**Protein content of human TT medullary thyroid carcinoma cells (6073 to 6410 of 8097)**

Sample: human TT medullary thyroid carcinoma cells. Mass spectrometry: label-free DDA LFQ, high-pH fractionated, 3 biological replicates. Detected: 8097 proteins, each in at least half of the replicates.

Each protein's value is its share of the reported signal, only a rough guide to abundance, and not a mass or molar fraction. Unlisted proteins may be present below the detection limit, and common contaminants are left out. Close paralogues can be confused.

gene,protein id,protein,amount (ppm),seen in
BCL7A,Q4VC05,B-cell CLL/lymphoma 7 protein family member A,5.4,3/3
SYNGR1,O43759,Synaptogyrin-1,5.4,3/3
PTPRE,P23469,Receptor-type tyrosine-protein phosphatase epsilon,5.3,3/3
ICAM5,Q9UMF0,Intercellular adhesion molecule 5,5.3,3/3
MTMR10,Q9NXD2,Myotubularin-related protein 10,5.3,3/3
CLK2,P49760,Dual specificity protein kinase CLK2,5.3,3/3
RBL2,Q08999,Retinoblastoma-like protein 2,5.3,3/3
EPHB4,P54760,Ephrin type-B receptor 4,5.3,3/3
PCDH8,O95206,Protocadherin-8,5.3,3/3
RABGAP1L,Q5R372,Rab GTPase-activating protein 1-like,5.3,3/3
FKBP1B,P68106,Peptidyl-prolyl cis-trans isomerase FKBP1B,5.3,3/3
GMEB1,Q9Y692,Glucocorticoid modulatory element-binding protein 1,5.3,3/3
TADA1,Q96BN2,Transcriptional adapter 1,5.3,3/3
MARCHF6,O60337,E3 ubiquitin-protein ligase MARCHF6,5.3,3/3
SS18,Q15532,Protein SSXT,5.3,3/3
KIF16B,Q96L93,Kinesin-like protein KIF16B,5.3,3/3
STRA6,Q9BX79,Receptor for retinol uptake STRA6,5.3,3/3
LDLR,P01130,Low-density lipoprotein receptor,5.3,3/3
TIPIN,Q9BVW5,TIMELESS-interacting protein,5.3,3/3
SEC22A,Q96IW7,Vesicle-trafficking protein SEC22a,5.3,3/3
PTRH1,Q86Y79,Peptidyl-tRNA hydrolase,5.3,3/3
RUFY2,Q8WXA3,RUN and FYVE domain-containing protein 2,5.3,3/3
ORMDL1,Q9P0S3,ORM1-like protein 1,5.3,3/3
CASP6,P55212,Caspase-6,5.3,3/3
YPEL5,P62699,Protein yippee-like 5,5.3,3/3
CMC2,Q9NRP2,COX assembly mitochondrial protein 2 homolog,5.3,3/3
WDR62,O43379,WD repeat-containing protein 62,5.3,3/3
ZNF574,Q6ZN55,Zinc finger protein 574,5.3,3/3
NAP1L5,Q96NT1,Nucleosome assembly protein 1-like 5,5.3,3/3
GBA2,Q9HCG7,Non-lysosomal glucosylceramidase,5.2,3/3
KPTN,Q9Y664,KICSTOR complex protein kaptin,5.2,3/3
CRACR2A,Q9BSW2,EF-hand calcium-binding domain-containing protein 4B,5.2,3/3
MCL1,Q07820,Induced myeloid leukemia cell differentiation protein Mcl-1,5.2,3/3
KATNB1,Q9BVA0,Katanin p80 WD40 repeat-containing subunit B1,5.2,3/3
DCAF16,Q9NXF7,DDB1- and CUL4-associated factor 16,5.2,3/3
USP13,Q92995,Ubiquitin carboxyl-terminal hydrolase 13,5.2,3/3
CEACAM7,Q14002,Cell adhesion molecule CEACAM7,5.2,3/3
KCT2,Q8NC54,Keratinocyte-associated transmembrane protein 2,5.2,3/3
SLC7A6,Q92536,Y+L amino acid transporter 2,5.2,3/3
SESTD1,Q86VW0,SEC14 domain and spectrin repeat-containing protein 1,5.2,3/3
MTHFR,P42898,Methylenetetrahydrofolate reductase (NADPH),5.2,3/3
UBP1,Q9NZI7,Upstream-binding protein 1,5.2,3/3
RBM23,Q86U06,Probable RNA-binding protein 23,5.2,3/3
PXMP4,Q9Y6I8,Peroxisomal membrane protein 4,5.2,3/3
RAD54L2,Q9Y4B4,Helicase ARIP4,5.2,3/3
ATP8B1,O43520,Phospholipid-transporting ATPase IC,5.2,3/3
ANKZF1,Q9H8Y5,tRNA endonuclease ANKZF1,5.2,3/3
EDEM2,Q9BV94,ER degradation-enhancing alpha-mannosidase-like protein 2,5.2,3/3
GRAMD2B,Q96HH9,GRAM domain-containing protein 2B,5.2,3/3
MTO1,Q9Y2Z2,"5-taurinomethyluridine-[tRNA] synthase subunit MTO1, mitochondrial",5.2,3/3
SHKBP1,Q8TBC3,SH3KBP1-binding protein 1,5.2,3/3
RNFT2,Q96EX2,E3 ubiquitin-protein ligase RNFT2,5.2,3/3
FHIT,P49789,Bis(5'-adenosyl)-triphosphatase,5.2,3/3
RAD17,O75943,Cell cycle checkpoint protein RAD17,5.2,3/3
GFRA4,Q9GZZ7,GDNF family receptor alpha-4,5.2,3/3
RAB19,A4D1S5,Ras-related protein Rab-19,5.1,3/3
PPT2,Q9UMR5,Lysosomal thioesterase PPT2,5.1,3/3
DENND11,A4D1U4,DENN domain-containing protein 11,5.1,3/3
ENOSF1,Q7L5Y1,Mitochondrial enolase superfamily member 1,5.1,3/3
PCSK6,P29122,Proprotein convertase subtilisin/kexin type 6,5.1,3/3
VRK3,Q8IV63,Serine/threonine-protein kinase VRK3,5.1,3/3
ITPK1,Q13572,Inositol-tetrakisphosphate 1-kinase,5.1,3/3
DYM,Q7RTS9,Dymeclin,5.1,3/3
DTNA,Q9Y4J8,Dystrobrevin alpha,5.1,3/3
PPP2R2D,Q66LE6,Serine/threonine-protein phosphatase 2A 55 kDa regulatory subunit B delta isoform,5.1,3/3
GDPGP1,Q6ZNW5,GDP-D-glucose phosphorylase 1,5.1,3/3
SDHD,O14521,"Succinate dehydrogenase [ubiquinone] cytochrome b small subunit, mitochondrial",5.1,3/3
PGS1,Q32NB8,"CDP-diacylglycerol--glycerol-3-phosphate 3-phosphatidyltransferase, mitochondrial",5.1,3/3
GJA8,P48165,Gap junction alpha-8 protein,5.1,2/3
NRROS,Q86YC3,Transforming growth factor beta activator LRRC33,5.1,3/3
FEM1A,Q9BSK4,Protein fem-1 homolog A,5.1,3/3
SLC20A2,Q08357,Sodium-dependent phosphate transporter 2,5.1,3/3
DYNLT3,P51808,Dynein light chain Tctex-type 3,5.1,3/3
TRAFD1,O14545,TRAF-type zinc finger domain-containing protein 1,5.1,3/3
TSSC4,Q9Y5U2,U5 small nuclear ribonucleoprotein TSSC4,5.1,3/3
CTSO,P43234,Cathepsin O,5.1,3/3
PANK2,Q9BZ23,"Pantothenate kinase 2, mitochondrial",5.1,3/3
TRAF6,Q9Y4K3,TNF receptor-associated factor 6,5.1,3/3
GON4L,Q3T8J9,GON-4-like protein,5.1,3/3
CYTH2,Q99418,Cytohesin-2,5.1,3/3
PPIP5K1,Q6PFW1,Inositol hexakisphosphate and diphosphoinositol-pentakisphosphate kinase 1,5.1,3/3
MRPL52,Q86TS9,Large ribosomal subunit protein mL52,5.1,3/3
BRMS1,Q9HCU9,Breast cancer metastasis-suppressor 1,5.1,3/3
TPST1,O60507,Protein-tyrosine sulfotransferase 1,5,3/3
COX18,Q8N8Q8,"Cytochrome c oxidase assembly protein COX18, mitochondrial",5,3/3
TMEM50A,O95807,Transmembrane protein 50A,5,3/3
SEC14L1,Q92503,SEC14-like protein 1,5,3/3
TIMM8B,Q9Y5J9,Mitochondrial import inner membrane translocase subunit Tim8 B,5,3/3
XKR7,Q5GH72,XK-related protein 7,5,3/3
AFF1,P51825,AF4/FMR2 family member 1,5,3/3
OTULIN,Q96BN8,Ubiquitin thioesterase otulin,5,3/3
FAS,P25445,Tumor necrosis factor receptor superfamily member 6,5,3/3
TAX1BP1,Q86VP1,Tax1-binding protein 1,5,3/3
C16orf89,Q6UX73,UPF0764 protein C16orf89,5,3/3
MBTD1,Q05BQ5,MBT domain-containing protein 1,5,3/3
PCDH20,Q8N6Y1,Protocadherin-20,5,3/3
BIN3,Q9NQY0,Bridging integrator 3,5,3/3
CCNDBP1,O95273,Cyclin-D1-binding protein 1,5,3/3
PTTG1IP,P53801,Pituitary tumor-transforming gene 1 protein-interacting protein,5,3/3
PIGQ,Q9BRB3,Phosphatidylinositol N-acetylglucosaminyltransferase subunit Q,5,3/3
KIAA1671,Q9BY89,Uncharacterized protein KIAA1671,5,3/3
ETV6,P41212,Transcription factor ETV6,5,3/3
SEMA3F,Q13275,Semaphorin-3F,5,3/3
COA5,Q86WW8,Cytochrome c oxidase assembly factor 5,5,3/3
NAV2,Q8IVL1,Neuron navigator 2,5,3/3
PPP2R5B,Q15173,Serine/threonine-protein phosphatase 2A 56 kDa regulatory subunit beta isoform,5,3/3
ESPN,B1AK53,Espin,5,3/3
POGK,Q9P215,Pogo transposable element with KRAB domain,5,3/3
PATZ1,Q9HBE1,"POZ-, AT hook-, and zinc finger-containing protein 1",5,3/3
PHACTR2,O75167,Phosphatase and actin regulator 2,5,2/3
CETN3,O15182,Centrin-3,4.9,3/3
FAM168A,Q92567,Protein FAM168A,4.9,3/3
TBC1D22B,Q9NU19,TBC1 domain family member 22B,4.9,3/3
MBLAC1,A4D2B0,Metallo-beta-lactamase domain-containing protein 1,4.9,3/3
HMGN4,O00479,High mobility group nucleosome-binding domain-containing protein 4,4.9,3/3
RIC8B,Q9NVN3,Chaperone Ric-8B,4.9,3/3
FXYD6,Q9H0Q3,FXYD domain-containing ion transport regulator 6,4.9,3/3
RPS6KB1,P23443,Ribosomal protein S6 kinase beta-1,4.9,3/3
FAM133B,Q5BKY9,Protein FAM133B,4.9,3/3
TMEM9,Q9P0T7,Proton-transporting V-type ATPase complex assembly regulator TMEM9,4.9,3/3
CASP2,P42575,Caspase-2,4.9,3/3
PTS,Q03393,6-pyruvoyl tetrahydrobiopterin synthase,4.9,3/3
SLC25A33,Q9BSK2,Solute carrier family 25 member 33,4.9,3/3
NAA40,Q86UY6,N-alpha-acetyltransferase 40,4.9,3/3
NRAS,P01111,GTPase NRas,4.9,3/3
STK32B,Q9NY57,Serine/threonine-protein kinase 32B,4.9,3/3
BUB1B,O60566,Mitotic checkpoint serine/threonine-protein kinase BUB1 beta,4.9,3/3
SH2D4A,Q9H788,SH2 domain-containing protein 4A,4.9,3/3
WASF3,Q9UPY6,Actin-binding protein WASF3,4.9,3/3
CWC25,Q9NXE8,Pre-mRNA-splicing factor CWC25 homolog,4.9,3/3
MAPDA,Q6DHV7,N6-Methyl-AMP deaminase,4.9,3/3
TUBGCP6,Q96RT7,Gamma-tubulin complex component 6,4.9,3/3
PELI2,Q9HAT8,E3 ubiquitin-protein ligase pellino homolog 2,4.8,3/3
ANAPC16,Q96DE5,Anaphase-promoting complex subunit 16,4.8,3/3
FHIP2B,Q86V87,FHF complex subunit HOOK-interacting protein 2B,4.8,3/3
PACC1,Q9H813,Proton-activated chloride channel,4.8,3/3
ZFAND6,Q6FIF0,AN1-type zinc finger protein 6,4.8,3/3
FBXW8,Q8N3Y1,F-box/WD repeat-containing protein 8,4.8,3/3
IGSF1,Q8N6C5,Immunoglobulin superfamily member 1,4.8,3/3
NLGN1,Q8N2Q7,Neuroligin-1,4.8,3/3
PHF12,Q96QT6,PHD finger protein 12,4.8,2/3
XAGE1A,Q9HD64,X antigen family member 1,4.8,3/3
UHRF2,Q96PU4,E3 ubiquitin-protein ligase UHRF2,4.8,3/3
CYTH3,O43739,Cytohesin-3,4.8,3/3
ERCC1,P07992,DNA excision repair protein ERCC-1,4.8,3/3
VANGL1,Q8TAA9,Vang-like protein 1,4.8,3/3
FURIN,P09958,Furin,4.8,3/3
TPK1,Q9H3S4,Thiamine pyrophosphokinase 1,4.8,3/3
MMGT1,Q8N4V1,ER membrane protein complex subunit 5,4.8,3/3
ZNF888,P0CJ79,Zinc finger protein 888,4.8,3/3
ING3,Q9NXR8,Inhibitor of growth protein 3,4.8,3/3
PUSL1,Q8N0Z8,tRNA pseudouridine synthase-like 1,4.7,3/3
ALG6,Q9Y672,"Dolichyl pyrophosphate Man9GlcNAc2 alpha-1,3-glucosyltransferase",4.7,3/3
WWP1,Q9H0M0,NEDD4-like E3 ubiquitin-protein ligase WWP1,4.7,3/3
TK2,O00142,"Thymidine kinase 2, mitochondrial",4.7,3/3
PHYH,O14832,"Phytanoyl-CoA dioxygenase, peroxisomal",4.7,3/3
CNTNAP5,Q8WYK1,Contactin-associated protein-like 5,4.7,3/3
SHARPIN,Q9H0F6,Sharpin,4.7,3/3
UBN1,Q9NPG3,Ubinuclein-1,4.7,3/3
RRN3,Q9NYV6,RNA polymerase I-specific transcription initiation factor RRN3,4.7,3/3
SP2,Q02086,Transcription factor Sp2,4.7,3/3
SCAI,Q8N9R8,Protein SCAI,4.7,3/3
POP4,O95707,Ribonuclease P protein subunit p29,4.7,3/3
EFR3B,Q9Y2G0,Protein EFR3 homolog B,4.7,3/3
COP1,Q8NHY2,E3 ubiquitin-protein ligase COP1,4.7,3/3
GPR39,O43194,G-protein coupled receptor 39,4.7,3/3
PAG1,Q9NWQ8,Phosphoprotein associated with glycosphingolipid-enriched microdomains 1,4.7,3/3
PI4K2B,Q8TCG2,Phosphatidylinositol 4-kinase type 2-beta,4.7,3/3
MIER3,Q7Z3K6,Mesoderm induction early response protein 3,4.7,3/3
TRAPPC2B/TRAPPC2,P0DI82,Trafficking protein particle complex subunit 2B,4.7,3/3
TMEM87B,Q96K49,Transmembrane protein 87B,4.7,3/3
NOL12,Q9UGY1,Nucleolar protein 12,4.6,3/3
SERPINE1,P05121,Plasminogen activator inhibitor 1,4.6,3/3
WDR45,Q9Y484,WD repeat domain phosphoinositide-interacting protein 4,4.6,3/3
PRKG1,Q13976,cGMP-dependent protein kinase 1,4.6,3/3
TIAM1,Q13009,Rho guanine nucleotide exchange factor TIAM1,4.6,3/3
DIRAS2,Q96HU8,GTP-binding protein Di-Ras2,4.6,3/3
CROT,Q9UKG9,Peroxisomal carnitine O-octanoyltransferase,4.6,3/3
CCDC59,Q9P031,Thyroid transcription factor 1-associated protein 26,4.6,3/3
E4F1,Q66K89,Transcription factor E4F1,4.6,3/3
HOXB4,P17483,Homeobox protein Hox-B4,4.6,3/3
DNAJB5,O75953,DnaJ homolog subfamily B member 5,4.6,3/3
NANP,Q8TBE9,N-acylneuraminate-9-phosphatase,4.6,3/3
PSMG4,Q5JS54,Proteasome assembly chaperone 4,4.6,3/3
BMP2K,Q9NSY1,BMP-2-inducible protein kinase,4.6,3/3
SLC9A6,Q92581,Sodium/hydrogen exchanger 6,4.6,3/3
IER3IP1,Q9Y5U9,Immediate early response 3-interacting protein 1,4.6,3/3
NACAD,O15069,NAC-alpha domain-containing protein 1,4.6,3/3
QPCTL,Q9NXS2,Glutaminyl-peptide cyclotransferase-like protein,4.6,3/3
RNF169,Q8NCN4,E3 ubiquitin-protein ligase RNF169,4.6,3/3
ASAP2,O43150,"Arf-GAP with SH3 domain, ANK repeat and PH domain-containing protein 2",4.6,3/3
UBE2B,P63146,Ubiquitin-conjugating enzyme E2 B,4.5,3/3
OLFM2,O95897,Noelin-2,4.5,3/3
MAGEB2,O15479,Melanoma-associated antigen B2,4.5,3/3
ZWILCH,Q9H900,Protein zwilch homolog,4.5,3/3
NEPRO,Q6NW34,Nucleolus and neural progenitor protein,4.5,3/3
TMEM231,Q9H6L2,Transmembrane protein 231,4.5,3/3
CCNB2,O95067,G2/mitotic-specific cyclin-B2,4.5,3/3
NDUFB8,O95169,"NADH dehydrogenase [ubiquinone] 1 beta subcomplex subunit 8, mitochondrial",4.5,3/3
SPDL1,Q96EA4,Protein Spindly,4.5,3/3
CENPH,Q9H3R5,Centromere protein H,4.5,3/3
EOGT,Q5NDL2,EGF domain-specific O-linked N-acetylglucosamine transferase,4.5,3/3
IFIT3,O14879,Interferon-induced protein with tetratricopeptide repeats 3,4.5,3/3
CCP110,O43303,Centriolar coiled-coil protein of 110 kDa,4.5,3/3
CASD1,Q96PB1,N-acetylneuraminate (7)9-O-acetyltransferase,4.5,3/3
GLB1L,Q6UWU2,Beta-galactosidase-1-like protein,4.5,3/3
PDZK1,Q5T2W1,Na(+)/H(+) exchange regulatory cofactor NHE-RF3,4.5,3/3
ALPK3,Q96L96,Alpha-protein kinase 3,4.5,3/3
VSIG2,Q96IQ7,V-set and immunoglobulin domain-containing protein 2,4.5,3/3
AKAP10,O43572,"A-kinase anchor protein 10, mitochondrial",4.5,3/3
ALKBH1,Q13686,Nucleic acid dioxygenase ALKBH1,4.5,3/3
TBC1D2B,Q9UPU7,TBC1 domain family member 2B,4.5,3/3
BICD1,Q96G01,Protein bicaudal D homolog 1,4.5,3/3
SAP30,O75446,Histone deacetylase complex subunit SAP30,4.5,3/3
SLC43A2,Q8N370,Large neutral amino acids transporter small subunit 4,4.5,3/3
PARD6A,Q9NPB6,Partitioning defective 6 homolog alpha,4.4,3/3
EXOC6B,Q9Y2D4,Exocyst complex component 6B,4.4,3/3
PRDM10,Q9NQV6,PR domain zinc finger protein 10,4.4,3/3
PTK2B,Q14289,Protein-tyrosine kinase 2-beta,4.4,3/3
TYW1/TYW1B,Q9NV66,S-adenosyl-L-methionine-dependent tRNA 4-demethylwyosine synthase TYW1,4.4,3/3
CCNC,P24863,Cyclin-C,4.4,3/3
MED30,Q96HR3,Mediator of RNA polymerase II transcription subunit 30,4.4,3/3
ELOVL7,A1L3X0,Very long chain fatty acid elongase 7,4.4,3/3
GABPB1,Q06547,GA-binding protein subunit beta-1,4.4,3/3
RNF113A,O15541,E3 ubiquitin-protein ligase RNF113A,4.4,3/3
SYS1,Q8N2H4,Protein SYS1 homolog,4.4,3/3
KCTD18,Q6PI47,BTB/POZ domain-containing protein KCTD18,4.4,3/3
CWF19L2,Q2TBE0,CWF19-like protein 2,4.4,3/3
PRKG2,Q13237,cGMP-dependent protein kinase 2,4.4,3/3
RFXAP,O00287,Regulatory factor X-associated protein,4.4,3/3
ADGRV1,Q8WXG9,Adhesion G-protein coupled receptor V1,4.4,3/3
CGNL1,Q0VF96,Cingulin-like protein 1,4.4,3/3
NTF3,P20783,Neurotrophin-3,4.4,3/3
SNTA1,Q13424,Alpha-1-syntrophin,4.4,3/3
SDHAF2,Q9NX18,"Succinate dehydrogenase assembly factor 2, mitochondrial",4.4,3/3
URGCP,Q8TCY9,Up-regulator of cell proliferation,4.4,3/3
CDC123,O75794,Translation initiation factor eIF2 assembly protein,4.4,3/3
MGAT4A,Q9UM21,"Alpha-1,3-mannosyl-glycoprotein 4-beta-N-acetylglucosaminyltransferase A",4.4,3/3
KANSL2,Q9H9L4,KAT8 regulatory NSL complex subunit 2,4.4,3/3
PTDSS2,Q9BVG9,Phosphatidylserine synthase 2,4.4,3/3
PKMYT1,Q99640,Membrane-associated tyrosine- and threonine-specific cdc2-inhibitory kinase,4.4,3/3
MTCL1,Q9Y4B5,Microtubule cross-linking factor 1,4.4,3/3
MPHOSPH6,Q99547,M-phase phosphoprotein 6,4.3,3/3
BRPF3,Q9ULD4,Bromodomain and PHD finger-containing protein 3,4.3,3/3
ATP9B,O43861,Probable phospholipid-transporting ATPase IIB,4.3,3/3
CLK3,P49761,Dual specificity protein kinase CLK3,4.3,3/3
HOMER1,Q86YM7,Homer protein homolog 1,4.3,3/3
WDR41,Q9HAD4,WD repeat-containing protein 41,4.3,3/3
MAZ,P56270,Myc-associated zinc finger protein,4.3,3/3
TMEM237,Q96Q45,Transmembrane protein 237,4.3,3/3
MID1,O15344,E3 ubiquitin-protein ligase Midline-1,4.3,3/3
DPH5,Q9H2P9,Diphthine methyl ester synthase,4.3,3/3
MAP3K11,Q16584,Mitogen-activated protein kinase kinase kinase 11,4.3,3/3
CA11,O75493,Carbonic anhydrase-related protein 11,4.3,3/3
POLG2,Q9UHN1,DNA polymerase subunit gamma-2,4.3,3/3
OPHN1,O60890,Oligophrenin-1,4.3,3/3
ACVR1,Q04771,Activin receptor type-1,4.3,3/3
PIP4K2A,P48426,Phosphatidylinositol 5-phosphate 4-kinase type-2 alpha,4.3,3/3
ZNHIT1,O43257,Zinc finger HIT domain-containing protein 1,4.3,3/3
TBCEL,Q5QJ74,Tubulin-specific chaperone cofactor E-like protein,4.3,3/3
YBEY,P58557,Endoribonuclease YbeY,4.3,3/3
MED22,Q15528,Mediator of RNA polymerase II transcription subunit 22,4.3,3/3
DXO,O77932,Decapping and exoribonuclease protein,4.3,3/3
SAA1,P0DJI8,Serum amyloid A-1 protein,4.3,3/3
USP6NL,Q92738,USP6 N-terminal-like protein,4.3,3/3
TUSC2,O75896,Tumor suppressor candidate 2,4.3,3/3
LRIF1,Q5T3J3,Ligand-dependent nuclear receptor-interacting factor 1,4.3,3/3
PLLP,Q9Y342,Plasmolipin,4.3,3/3
PCDHB13,Q9Y5F0,Protocadherin beta-13,4.2,3/3
SENP1,Q9P0U3,Sentrin-specific protease 1,4.2,3/3
RFK,Q969G6,Riboflavin kinase,4.2,3/3
B4GALNT3,Q6L9W6,"Beta-1,4-N-acetylgalactosaminyltransferase 3",4.2,3/3
NXPH4,O95158,Neurexophilin-4,4.2,3/3
GTF2A1,P52655,Transcription initiation factor IIA subunit 1,4.2,3/3
TBC1D22A,Q8WUA7,TBC1 domain family member 22A,4.2,3/3
AFG1L,Q8WV93,AFG1-like ATPase,4.2,3/3
B4GALT5,O43286,"Beta-1,4-galactosyltransferase 5",4.2,3/3
SNAP47,Q5SQN1,Synaptosomal-associated protein 47,4.2,3/3
CENPE,Q02224,Centromere-associated protein E,4.2,3/3
ST18,O60284,Suppression of tumorigenicity 18 protein,4.2,3/3
BCL11B,Q9C0K0,B-cell lymphoma/leukemia 11B,4.2,3/3
STXBP6,Q8NFX7,Syntaxin-binding protein 6,4.2,3/3
LARGE2,Q8N3Y3,Xylosyl- and glucuronyltransferase LARGE2,4.2,3/3
TMEM38B,Q9NVV0,Trimeric intracellular cation channel type B,4.2,3/3
TWSG1,Q9GZX9,Twisted gastrulation protein homolog 1,4.2,3/3
PPP1R13B,Q96KQ4,Apoptosis-stimulating of p53 protein 1,4.2,3/3
FBXL6,Q8N531,F-box/LRR-repeat protein 6,4.2,3/3
ZBTB40,Q9NUA8,Zinc finger and BTB domain-containing protein 40,4.2,3/3
EFNA5,P52803,Ephrin-A5,4.2,3/3
PTGS1,P23219,Prostaglandin G/H synthase 1,4.2,3/3
WDR35,Q9P2L0,WD repeat-containing protein 35,4.2,3/3
CLCC1,Q96S66,Chloride channel CLIC-like protein 1,4.2,3/3
RIMKLA,Q8IXN7,N-acetylaspartylglutamate synthase A,4.2,3/3
RFX7,Q2KHR2,DNA-binding protein RFX7,4.2,3/3
CLIP4,Q8N3C7,CAP-Gly domain-containing linker protein 4,4.2,3/3
TAF8,Q7Z7C8,Transcription initiation factor TFIID subunit 8,4.1,3/3
SERPINA10,Q9UK55,Protein Z-dependent protease inhibitor,4.1,3/3
ZDHHC20,Q5W0Z9,Palmitoyltransferase ZDHHC20,4.1,3/3
MET,P08581,Hepatocyte growth factor receptor,4.1,3/3
CASKIN1,Q8WXD9,Caskin-1,4.1,3/3
DNAJC25,Q9H1X3,DnaJ homolog subfamily C member 25,4.1,3/3
ST6GAL1,P15907,"Beta-galactoside alpha-2,6-sialyltransferase 1",4.1,3/3
MTMR12,Q9C0I1,Myotubularin-related protein 12,4.1,3/3
SLC17A5,Q9NRA2,Sialin,4.1,3/3
PCMTD2,Q9NV79,Protein-L-isoaspartate O-methyltransferase domain-containing protein 2,4.1,3/3
MAF1,Q9H063,Repressor of RNA polymerase III transcription MAF1 homolog,4.1,3/3
GABRR1,P24046,Gamma-aminobutyric acid receptor subunit rho-1,4.1,3/3
FIGNL1,Q6PIW4,Fidgetin-like protein 1,4.1,2/3
RC3H1,Q5TC82,Roquin-1,4.1,3/3
SLC66A2,Q8N2U9,Solute carrier family 66 member 2,4.1,3/3
PGBD5,Q8N414,PiggyBac transposable element-derived protein 5,4.1,3/3
FBXL17,Q9UF56,F-box/LRR-repeat protein 17,4.1,3/3
RNF187,Q5TA31,E3 ubiquitin-protein ligase RNF187,4.1,3/3
CHST11,Q9NPF2,Carbohydrate sulfotransferase 11,4.1,3/3
CERS4,Q9HA82,Ceramide synthase 4,4.1,3/3
FBXO9,Q9UK97,F-box only protein 9,4.1,3/3
RWDD4,Q6NW29,RWD domain-containing protein 4,4.1,3/3
TXNL4A,P83876,Thioredoxin-like protein 4A,4.1,3/3
SLC2A3/SLC2A14,P11169,"Solute carrier family 2, facilitated glucose transporter member 3",4.1,3/3
PCDHA7,Q9UN72,Protocadherin alpha-7,4.1,3/3
VEZF1,Q14119,Vascular endothelial zinc finger 1,4.1,3/3
NOCT,Q9UK39,Nocturnin,4.1,3/3
GCFC2,P16383,Intron Large complex component GCFC2,4,3/3
CLSTN2,Q9H4D0,Calsyntenin-2,4,3/3
UGCG,Q16739,Ceramide glucosyltransferase,4,3/3
CHMP2B,Q9UQN3,Charged multivesicular body protein 2b,4,3/3
DIXDC1,Q155Q3,Dixin,4,3/3
KMT5B,Q4FZB7,Histone-lysine N-methyltransferase KMT5B,4,3/3
RAB9B,Q9NP90,Ras-related protein Rab-9B,4,3/3
BSPRY,Q5W0U4,B box and SPRY domain-containing protein,4,3/3
FNTB,P49356,Protein farnesyltransferase subunit beta,4,2/3
CRB2,Q5IJ48,Protein crumbs homolog 2,4,3/3
KBTBD4,Q9NVX7,Kelch repeat and BTB domain-containing protein 4,4,3/3
MAFK,O60675,Transcription factor MafK,4,3/3
ZNF358,Q9NW07,Zinc finger protein 358,4,3/3
TMEM30B,Q3MIR4,Cell cycle control protein 50B,4,3/3
EDRF1,Q3B7T1,Erythroid differentiation-related factor 1,4,3/3
BCL7B,Q9BQE9,B-cell CLL/lymphoma 7 protein family member B,4,3/3